# Protein content of adult mouse testis from wild-type and Qrich2 knockout males (rows 1–421 of 5905)

Whole testes from adult wild-type mice and from Qrich2 knockout mice made by CRISPR-Cas9 were lysed in urea and profiled together. QRICH2 is a glutamine-rich protein needed for building the sperm flagellum, and males lacking it are sterile with malformed sperm tails. This page pools both genotypes to describe what the testis contains overall.

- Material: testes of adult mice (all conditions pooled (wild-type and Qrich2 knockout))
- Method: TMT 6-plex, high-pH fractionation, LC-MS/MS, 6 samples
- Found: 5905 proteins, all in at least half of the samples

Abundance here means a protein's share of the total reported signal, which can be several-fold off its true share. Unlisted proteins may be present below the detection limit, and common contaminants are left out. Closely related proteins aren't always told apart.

- Hspa2 — 0.67%
- Hsp90aa1 — 0.5%
- Dync1h1 — 0.45%
- Hspa4l — 0.32%
- Hsp90b1 — 0.31%
- Pdia3 — 0.3%
- Akap4 — 0.3%
- Ldhc — 0.29%
- Hspa5 — 0.28%
- Hnrnpm — 0.27%
- Actg1/Actb — 0.26%
- Eef1a1 — 0.26%
- Hspa8 — 0.25%
- Plec — 0.24%
- Tuba1c — 0.22%
- Sptan1 — 0.21%
- Ywhae — 0.21%
- Tubb4b/Tubb4a — 0.21%
- Vcp — 0.21%
- Gstm1 — 0.2%
- Calr — 0.19%
- Gstm2 — 0.19%
- Vcl — 0.19%
- Vim — 0.19%
- Cltc — 0.18%
- Cct8 — 0.17%
- Pkm — 0.17%
- Hspa4 — 0.17%
- Stip1 — 0.17%
- Eef2 — 0.17%
- Cct5 — 0.16%
- Atp5f1a — 0.16%
- Stmn1 — 0.16%
- Ipo5 — 0.16%
- Gm20425 — 0.16%
- Ywhaz — 0.16%
- Hyou1 — 0.16%
- Gstm5 — 0.16%
- Tpp2 — 0.15%
- Dync2h1 — 0.15%
- Canx — 0.15%
- Psip1 — 0.15%
- Pabpc1 — 0.15%
- Pgk2 — 0.15%
- Tdrd6 — 0.15%
- Piwil1 — 0.15%
- Tln1 — 0.15%
- Ddx5 — 0.14%
- Hnrnpa2b1 — 0.14%
- H2bc4/H2bc18/H2bc9/… — 0.14%
- Cand1 — 0.14%
- Pdilt — 0.14%
- Ahnak — 0.14%
- Sucla2 — 0.14%
- Nasp — 0.14%
- Pgam2 — 0.14%
- Ncl — 0.14%
- Cct3 — 0.14%
- Hsp90ab1 — 0.14%
- Calm3/Calm2/Calm1 — 0.14%
- Eif3a — 0.14%
- Dnah8 — 0.14%
- Akr1b1 — 0.13%
- Fkbp4 — 0.13%
- Col6a3 — 0.13%
- Hadha — 0.13%
- Sptbn1 — 0.13%
- Odf2 — 0.13%
- Npm1 — 0.13%
- Hbbt1 — 0.13%
- P4hb — 0.13%
- Akap3 — 0.13%
- Cct4 — 0.13%
- Fasn — 0.13%
- Hspa1l — 0.13%
- Pcm1 — 0.13%
- Rps10 — 0.12%
- Hnrnpu — 0.12%
- Eef1g — 0.12%
- Eprs1 — 0.12%
- Idh1 — 0.12%
- Pdia4 — 0.12%
- Cct7 — 0.12%
- Flna — 0.12%
- Map4 — 0.12%
- Hnrnpl — 0.12%
- Dnah17 — 0.12%
- Kiaa1210 — 0.12%
- Hspa9 — 0.12%
- Cct2 — 0.11%
- Anxa2 — 0.11%
- Usp7 — 0.11%
- Eno1 — 0.11%
- Me1 — 0.11%
- Immt — 0.11%
- Aco2 — 0.11%
- Aldh1a1 — 0.11%
- Hnrnpul1 — 0.11%
- Thop1 — 0.11%
- Gcn1 — 0.11%
- Txnrd3 — 0.11%
- Hspd1 — 0.11%
- Myh10 — 0.11%
- H2ax — 0.11%
- Cby2 — 0.11%
- Snrnp200 — 0.11%
- Vapa — 0.11%
- Dars1 — 0.11%
- Ace — 0.1%
- Tcp1 — 0.1%
- Dhx9 — 0.1%
- Tpm3 — 0.1%
- Cs — 0.1%
- Cap1 — 0.1%
- Sod1 — 0.1%
- Tkfc — 0.1%
- Ldhal6b — 0.1%
- Aldoa — 0.1%
- Trim28 — 0.1%
- Ubr4 — 0.1%
- Sfpq — 0.1%
- Cfl1 — 0.099%
- Pebp1 — 0.099%
- Gpx4 — 0.099%
- Psmd2 — 0.099%
- Cct6a — 0.098%
- Gspt1 — 0.098%
- Syne2 — 0.098%
- Ckap5 — 0.098%
- Tpr — 0.098%
- Top2a — 0.098%
- St13 — 0.097%
- Cpt2 — 0.096%
- Cyp17a1 — 0.095%
- Safb — 0.095%
- Gmps — 0.095%
- Akap12 — 0.095%
- Atp2a2 — 0.092%
- Park7 — 0.092%
- Ddx4 — 0.092%
- Sord — 0.092%
- Psmc2 — 0.092%
- Prkar1a — 0.092%
- Mdh2 — 0.092%
- Kpnb1 — 0.091%
- Slc25a31 — 0.091%
- Ahcy — 0.091%
- C3 — 0.091%
- Ranbp2 — 0.09%
- Eif4a2 — 0.09%
- Stk31 — 0.09%
- Rrbp1 — 0.09%
- Rps27a — 0.089%
- Ddb1 — 0.089%
- Hba — 0.089%
- Acly — 0.088%
- Nrdc — 0.088%
- Prdx1 — 0.088%
- Hk1 — 0.088%
- Hnrnpd — 0.088%
- Pgp — 0.088%
- Asrgl1 — 0.088%
- Prpf8 — 0.087%
- Col12a1 — 0.087%
- Pa2g4 — 0.087%
- Rpn1 — 0.087%
- Gpi — 0.087%
- Pdcd6ip — 0.087%
- Srsf1 — 0.086%
- Eif4g1 — 0.086%
- Ppia — 0.085%
- Piwil2 — 0.084%
- Fxr1 — 0.084%
- Psmc3 — 0.083%
- Dnah3 — 0.083%
- Uba1 — 0.083%
- Vars1 — 0.083%
- Aldh2 — 0.082%
- Myef2 — 0.082%
- Hmgb2 — 0.082%
- Dnaja4 — 0.082%
- Nudc — 0.082%
- Crat — 0.082%
- Ddx17 — 0.081%
- Golga4 — 0.081%
- Pdha2 — 0.081%
- Shcbp1l — 0.081%
- Gsn — 0.081%
- Sdha — 0.081%
- Rtcb — 0.08%
- Armt1 — 0.08%
- Gapdh — 0.08%
- Ift140 — 0.079%
- Kars1 — 0.079%
- Atp5f1b — 0.079%
- Trim36 — 0.079%
- Vps13a — 0.079%
- Actn4 — 0.078%
- Spata20 — 0.078%
- Ddx46 — 0.077%
- Ldhb — 0.077%
- Hspg2 — 0.077%
- Myh9 — 0.077%
- Tdrd7 — 0.077%
- Ddx3x — 0.077%
- Glul — 0.076%
- Pfkp — 0.076%
- Apoa1 — 0.076%
- Ruvbl2 — 0.076%
- Tex101 — 0.076%
- Slc2a3 — 0.075%
- Hnrnpk — 0.075%
- Atp2b4 — 0.075%
- Psmd1 — 0.074%
- Uba2 — 0.074%
- Matr3 — 0.074%
- Dpp3 — 0.074%
- Hspe1 — 0.074%
- Ap1b1 — 0.074%
- Vdac2 — 0.074%
- Macf1 — 0.074%
- Rars1 — 0.073%
- Hmox2 — 0.073%
- Atp1a1 — 0.073%
- Nme2 — 0.073%
- Pspc1 — 0.073%
- Clgn — 0.073%
- Suclg1 — 0.073%
- Sf3b1 — 0.073%
- Acin1 — 0.073%
- Epb41l2 — 0.073%
- Copa — 0.073%
- Hnrnph1 — 0.072%
- Hnrnpa3 — 0.072%
- Hmgcs2 — 0.072%
- Lrpap1 — 0.072%
- Kif5b — 0.072%
- Oxct2a/Oxct2b — 0.072%
- Des — 0.071%
- Dlat — 0.071%
- Rab1a — 0.071%
- Hdgfl2 — 0.071%
- Lmnb1 — 0.071%
- Uba6 — 0.07%
- Ccdc40 — 0.07%
- Upf1 — 0.07%
- Pdhb — 0.07%
- Psma1 — 0.07%
- Bhmt — 0.07%
- Aars1 — 0.069%
- Akr1a1 — 0.069%
- Rdx — 0.069%
- Sod2 — 0.069%
- Ppp5c — 0.069%
- Tomm34 — 0.068%
- Kif3b — 0.068%
- Gstm6 — 0.068%
- Cse1l — 0.068%
- Ttc21b — 0.068%
- Lrpprc — 0.067%
- Ccdc39 — 0.067%
- Gpd1 — 0.067%
- Khsrp — 0.067%
- Acat1 — 0.067%
- Ift122 — 0.067%
- Cycs — 0.067%
- 1700009N14Rik — 0.067%
- Acsbg1 — 0.067%
- Wdr62 — 0.067%
- Hadh — 0.067%
- Wdr35 — 0.067%
- Ywhah — 0.066%
- H4c1 — 0.066%
- Ilf3 — 0.066%
- Usp9x — 0.066%
- Usp5 — 0.065%
- Cul3 — 0.065%
- Lmna — 0.065%
- Hsd17b4 — 0.065%
- Pgd — 0.065%
- Pcbp1 — 0.065%
- Ap2a1 — 0.065%
- Edc4 — 0.064%
- Rps19 — 0.064%
- Psmd3 — 0.064%
- Fbp1 — 0.064%
- Actl7b — 0.064%
- Ndufs1 — 0.064%
- Psmc1 — 0.064%
- Acrbp — 0.064%
- Eef1d — 0.063%
- Ruvbl1 — 0.063%
- Mdh1 — 0.063%
- Wdr19 — 0.063%
- Psmc5 — 0.063%
- Gapdhs — 0.063%
- Ddx1 — 0.063%
- Fabp9 — 0.063%
- Rbmxl1 — 0.063%
- Manf — 0.063%
- Ddx39b — 0.063%
- Rai14 — 0.063%
- Lta4h — 0.063%
- Ddt — 0.063%
- Stt3a — 0.063%
- Ass1 — 0.062%
- Ak2 — 0.062%
- Map1b — 0.062%
- Gdi2 — 0.062%
- Tkt — 0.062%
- Aldh6a1 — 0.062%
- Huwe1 — 0.062%
- Rpl12 — 0.062%
- Rack1 — 0.062%
- Thrap3 — 0.062%
- Col1a1 — 0.062%
- Sec22b — 0.062%
- Parp1 — 0.061%
- Mrc1 — 0.061%
- Csde1 — 0.061%
- Dnaja1 — 0.061%
- Snrnp70 — 0.061%
- Farsb — 0.061%
- Serpinb6 — 0.061%
- Dld — 0.061%
- Col6a1 — 0.06%
- Iars1 — 0.06%
- Psmc6 — 0.06%
- Hadhb — 0.06%
- Irgc — 0.06%
- Gpd2 — 0.06%
- Arcn1 — 0.06%
- Trip12 — 0.06%
- Dnajc7 — 0.06%
- Rbm14 — 0.06%
- Psmc4 — 0.06%
- Sae1 — 0.059%
- Cgn — 0.059%
- Xpo1 — 0.059%
- Ganab — 0.059%
- Flnb — 0.059%
- Impa1 — 0.059%
- Odf1 — 0.059%
- Tsks — 0.059%
- Uqcrc2 — 0.059%
- Nup93 — 0.059%
- Tktl2 — 0.059%
- Naa15 — 0.058%
- Hpx — 0.058%
- Dnajb1 — 0.058%
- Ogdh — 0.058%
- Akr1b8 — 0.058%
- Lap3 — 0.058%
- Syncrip — 0.058%
- Cabs1 — 0.058%
- Aldh9a1 — 0.058%
- Echs1 — 0.057%
- Dnaja2 — 0.057%
- Qars1 — 0.057%
- Uggt1 — 0.057%
- Slc25a4 — 0.057%
- Tufm — 0.057%
- Ywhaq — 0.057%
- Vps35 — 0.056%
- Rpl5 — 0.056%
- Lamb2 — 0.056%
- Kif2a — 0.056%
- Septin9 — 0.056%
- Acaa2 — 0.056%
- Creld2 — 0.056%
- Pafah1b1 — 0.056%
- Copb2 — 0.056%
- Mars1 — 0.056%
- Sec31a — 0.056%
- Uchl1 — 0.056%
- Aldh1l1 — 0.056%
- Fabp3 — 0.056%
- Pdia6 — 0.055%
- Prdx6 — 0.055%
- Dhx15 — 0.055%
- Dbil5 — 0.055%
- Nucb1 — 0.055%
- Prxl2a — 0.055%
- Ephx1 — 0.055%
- Gstm7 — 0.055%
- Glrx3 — 0.055%
- Numa1 — 0.055%
- Usp47 — 0.054%
- Gk2 — 0.054%
- Ivd — 0.054%
- Erlin2 — 0.054%
- Dpep3 — 0.054%
- Slmap — 0.054%
- Dnpep — 0.054%
- Ckap4 — 0.054%
- Lztfl1 — 0.054%
- Fh — 0.054%
- Txndc2 — 0.053%
- Abat — 0.053%
- Mprip — 0.053%
- Dnah7c — 0.053%
- Acaca — 0.053%
- Ift172 — 0.053%
- Psma6 — 0.053%
- Dpysl3 — 0.052%
- Afg3l2 — 0.052%
- Lars1 — 0.052%
- Ctsd — 0.052%
- Xpnpep1 — 0.052%
- Hook1 — 0.052%
- Fsip2 — 0.052%
- Uchl3/Uchl4 — 0.052%
- Dnajc3 — 0.052%
- Plaa — 0.052%
- Tdrd1 — 0.052%
- Ppid — 0.051%
- Sugp2 — 0.051%
- Eftud2 — 0.051%
- Acadl — 0.051%
- Rimbp3 — 0.051%
- Mug1 — 0.051%

Germ-cell-specific isoforms rank high, including the chaperones Hspa2 and Hspa4l, lactate dehydrogenase C, phosphoglycerate kinase 2, and the sperm fibrous-sheath protein Akap4, alongside the piRNA-pathway proteins Piwil1 and Tdrd6. Half the pooled animals are knockouts with disrupted flagellar development, so sperm-tail proteins may be somewhat lower than in normal testis.